Title: Mus musculus Rps6ka1 (Ribosomal protein S6 kinase alpha-1) [P18653] (entries 1 to 162 of 325)

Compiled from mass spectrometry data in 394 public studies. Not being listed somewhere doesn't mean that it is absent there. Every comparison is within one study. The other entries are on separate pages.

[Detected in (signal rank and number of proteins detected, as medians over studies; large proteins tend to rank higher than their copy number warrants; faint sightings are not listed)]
- bone marrow monocytes; #110 of 4100 (1 study)
- dorsal root ganglion macrophages; #100 of 1900 (1 study)
- lung neutrophils; #200 of 4000 (2 studies, 200 to 210)
- blood myeloid cells; #250 of 6000 (1 study)
- AML cells; #280 of 5600 (1 study)
- bone marrow neutrophils; #250 of 3700 (4 studies, 110 to 500)
- bone marrow inflammatory monocytes; #360 of 6700 (1 study)
- blood progenitor cells; #420 of 8300 (1 study)
- distal colon; #360 of 6000 (1 study)
- proximal colon; #390 of 5900 (1 study)
- colon (Mus musculus with Citrobacter rodentium); #360 of 4700 (1 study)
- Th2 cells; #460 of 7200 (2 studies, 150 to 760)
- Hoxb8-derived neutrophils; #380 of 3900 (1 study)
- gastric epithelial cells; #420 of 4400 (1 study)
- forebrain; #560 of 7600 (1 study)
- preosteoclasts; #490 of 5600 (1 study)
- colon epithelial cells; #500 of 5800 (4 studies, 470 to 800)
- ileum; #480 of 3800 (2 studies, 420 to 530)
- blood basophils; #470 of 3700 (1 study)
- microglia; #630 of 6100 (8 studies, middle half 480 to 660)
- spermatocytes; #690 of 7000 (1 study)
- cecum; #560 of 4200 (1 study)
- lineage-negative bone marrow cells; #560 of 4000 (1 study)
- intestinal organoids; #650 of 4600 (3 studies, 370 to 1900)
- pluripotent stem cells; #850 of 7000 (1 study)
- cultured microglia; #860 of 7000 (1 study)
- gastruloids; #730 of 5000 (1 study)
- lung adenocarcinoma cells; #780 of 5500 (1 study)
- MutuDC cells; #840 of 6400 (1 study)
- spinal cord macrophages; #960 of 8400 (1 study)
- synovial fluid; #470 of 2000 (1 study)
- posterior presomitic mesoderm; #940 of 7400 (1 study)
- anterior presomitic mesoderm; #960 of 7500 (1 study)
- intestine; #1000 of 7600 (3 studies, 280 to 2800)
- Paneth cells (Mus musculus with Salmonella enterica); #780 of 4600 (1 study)
- embryonic stem cells; #810 of 4900 (24 studies, middle half 700 to 1500)
- Paneth cells; #780 of 4600 (1 study)
- immortalized macrophages; #680 of 3400 (2 studies, 160 to 1200)
- colonic mucus; #460 of 1500 (1 study)
- natural killer cells; #800 of 4600 (2 studies, 460 to 1100)
- colon epithelium (Mus musculus with Citrobacter rodentium); #960 of 6300 (1 study)
- leukemia stem cells; #940 of 6100 (2 studies, 460 to 1400)
- mast cells; #980 of 6600 (1 study)
- colon crypt stem cells; #490 of 1600 (1 study)
- somites; #1100 of 7500 (1 study)
- colon enterocytes; #500 of 1500 (1 study)
- colon absorptive progenitor cells; #540 of 1600 (1 study)
- LM3 cells; #1000 of 5800 (1 study)
- small intestine; #970 of 5200 (3 studies, 380 to 1500)
- colon; #820 of 3400 (11 studies, middle half 760 to 1200)
- pancreatic cancer organoids; #1000 of 5100 (1 study)
- CGR8 cells; #1100 of 6000 (1 study)
- hematopoietic progenitor cells; #1200 of 6600 (1 study)
- intestinal epithelial cells; #1200 of 7300 (1 study)
- bone marrow; #970 of 4400 (4 studies, 290 to 1100)
- lung endothelial cells; #450 of 900 (1 study)
- peritoneal exudate cells; #1000 of 4700 (1 study)
- Hoxb8 progenitor cells; #1000 of 4800 (1 study)
- IMG microglial cells; #1300 of 7700 (2 studies, 1300 to 1400)
- peritoneal macrophages; #1300 of 6800 (1 study)
- CD4+ T cells; #1300 of 7100 (7 studies, 890 to 2100)
- blastocyst; #1100 of 4400 (3 studies, 1000 to 1700)
- oocytes; #980 of 3600 (5 studies, 320 to 3800)
- cytotoxic T cells; #1300 of 6600 (5 studies, 530 to 1500)
- peritoneal mast cells; #1100 of 4700 (1 study)
- spermatogonia; #1300 of 5900 (2 studies)
- cerebellum; #1000 of 3500 (12 studies, middle half 660 to 1100)
- large intestine; #1500 of 7300 (1 study)
- Purkinje cells; #890 of 2600 (1 study)
- CD8+ T cells; #1400 of 6100 (14 studies, middle half 710 to 1600)
- pancreas; #1600 of 7400 (2 studies, 1400 to 1700)
- jejunum; #1200 of 4500 (4 studies, 650 to 2200)
- colon secretory progenitor cells; #640 of 1100 (1 study)
- podocytes; #1600 of 7400 (1 study)
- retinal progenitor cells; #1300 of 4700 (1 study)
- splenic red pulp macrophages; #1600 of 6400 (1 study)
- thalamus; #1900 of 8800 (1 study)
- type II pneumocytes; #820 of 1600 (1 study)
- submandibular gland; #1300 of 3900 (1 study)
- B cells; #1700 of 6800 (2 studies, 330 to 3100)
- sublingual gland; #1300 of 3900 (1 study)
- thymus; #1800 of 7800 (3 studies, 710 to 2100)
- late 2-cell embryo; #1500 of 5200 (2 studies, 1300 to 1700)
- naive CD8+ T cells; #1500 of 4700 (2 studies, 440 to 2500)
- BV-2 cells; #1700 of 6100 (4 studies, 1400 to 3200)
- bone marrow-derived dendritic cells; #1200 of 3200 (1 study)
- RAW264.7 cells; #1600 of 5300 (3 studies, 1500 to 2800)
- spleen; #1900 of 6600 (11 studies, middle half 1500 to 2800)
- NSC-34 cells; #1800 of 6300 (1 study)
- MII oocytes; #1700 of 5200 (2 studies, 1300 to 2000)
- γδT17 cells; #1800 of 6100 (1 study)
- lung; #1800 of 5700 (18 studies, middle half 1100 to 2100)
- mIMCD3 cells; #1800 of 5400 (1 study)
- BMA3.1A7 cells; #1800 of 5500 (1 study)
- embryo head; #2000 of 7400 (1 study)
- stomach; #2100 of 7700 (3 studies, 1400 to 3400)
- late 1-cell embryo; #1800 of 5200 (2 studies, 1400 to 2100)
- alveolar macrophages; #1500 of 4000 (1 study)
- full-grown oocytes; #1500 of 3800 (2 studies, 1100 to 2000)
- spleen B cells; #1900 of 5900 (2 studies, 1100 to 2700)
- N9 microglia; #2000 of 6300 (1 study)
- Hoxb8-derived macrophages; #1800 of 5100 (2 studies, 1400 to 2300)
- marginal zone B cells; #1800 of 4900 (1 study)
- splenic marginal zone B cells; #1800 of 4900 (1 study)
- small intestine epithelium; #1700 of 4200 (2 studies, 1600 to 1800)
- oocytes and preimplantation embryos; #1300 of 2600 (1 study)
- embryo; #1900 of 5400 (2 studies, 1900 to 2000)
- T cells; #2200 of 6800 (2 studies, 1800 to 2600)
- mini-oocytes; #2100 of 6000 (1 study)
- activated B cells; #2400 of 7800 (2 studies, 1900 to 2900)
- Ba/F3 cells; #2000 of 5300 (2 studies, 1800 to 2100)
- inhibitory forebrain neurons; #1600 of 3800 (1 study)
- cortical GFP-negative cells; #1700 of 3900 (2 studies, 1400 to 2100)
- Hoxb8-FL cells; #1400 of 2600 (1 study)
- bone marrow-derived macrophages; #2200 of 6200 (8 studies, middle half 1800 to 2700)
- spinal cord; #2100 of 5300 (2 studies, 1700 to 2400)
- monocytic MDSCs; #1200 of 1900 (1 study)
- liver endothelial cells; #1800 of 4100 (1 study)
- forearm bone; #2300 of 6400 (1 study)
- gonadal white adipocytes; #2500 of 7600 (1 study)
- hypothalamus; #2400 of 6700 (2 studies, 960 to 3800)
- head; #2200 of 5800 (1 study)
- reticulocytes; #1300 of 1900 (1 study)
- glomerulus; #2600 of 7400 (2 studies, 1800 to 3400)
- pelvis; #2400 of 6100 (1 study)
- liver sinusoidal endothelial cells; #2500 of 6500 (1 study)
- brain; #2400 of 6000 (24 studies, middle half 1200 to 3200)
- astrocytes; #2600 of 6800 (2 studies, 1300 to 3800)
- pancreatic cancer cells; #2600 of 7100 (1 study)
- femur; #2500 of 6200 (1 study)
- muscle; #1900 of 3500 (1 study)
- lymph node T cells; #2700 of 7000 (1 study)
- activated splenocytes; #2300 of 5000 (1 study)
- immortalized bone marrow-derived macrophages; #2300 of 5100 (3 studies, 1300 to 2400)
- tendon; #1600 of 2300 (1 study)
- J774A.1 cells; #2500 of 5900 (1 study)
- pre-B cells; #1800 of 3100 (1 study)
- activated T cells; #1600 of 2300 (1 study)
- cancer-associated fibroblasts; #2500 of 5500 (1 study)
- round spermatids; #2600 of 6100 (2 studies, 2400 to 2800)
- macrophages; #2500 of 5500 (2 studies)
- fetal liver HSPCs; #2100 of 3800 (1 study)
- brain endothelial cells; #2400 of 4900 (4 studies, 1300 to 2600)
- iKras PDAC cells; #2400 of 5100 (1 study)
- bEnd.3 cells; #2500 of 5300 (2 studies, 1800 to 3200)
- neural stem cells; #2700 of 6000 (2 studies, 1300 to 4000)
- Th17 cells; #2400 of 4600 (2 studies, 2100 to 2600)
- skin; #2500 of 5100 (2 studies, 1200 to 3700)
- MEF cells; #2500 of 5100 (1 study)
- calvaria; #2400 of 4600 (1 study)
- pancreatic epithelial cells; #2600 of 5400 (1 study)
- dentate gyrus granule cell layer; #2200 of 3700 (1 study)
- alveolar type 2 cells; #2200 of 3700 (1 study)
- lung tumor; #2700 of 5500 (1 study)
- T-cell blasts; #2400 of 4100 (1 study)
- Pfa1 cells; #2400 of 4100 (1 study)
- liver; #2800 of 5800 (34 studies, middle half 2200 to 3300)
- glomeruli; #3700 of 9700 (1 study)
- glomerular endothelial cells; #2400 of 4000 (1 study)
- striatum; #3200 of 7200 (4 studies, 2700 to 4400)
- lung fibroblasts; #3200 of 7100 (1 study)
- spleen T cells; #2200 of 3300 (1 study)